Title: yneP (Putative acyl-CoA thioesterase YneP), Bacillus subtilis [Q45061]

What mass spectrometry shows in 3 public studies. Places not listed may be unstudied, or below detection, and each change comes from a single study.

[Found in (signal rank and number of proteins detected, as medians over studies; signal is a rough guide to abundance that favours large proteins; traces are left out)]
• cultured cells; rank 820 of 1700 (2 studies, 800 to 840)
• pellicle biofilm; rank 1400 of 2500 (1 study)

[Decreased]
• 20 h vs 8 h of biofilm growth [pellicle biofilm of Bacillus subtilis NCIB 3610]: 1.5-fold (n=3)
• 32 h vs 8 h of biofilm growth [pellicle biofilm of Bacillus subtilis NCIB 3610]: 1.6-fold (n=3)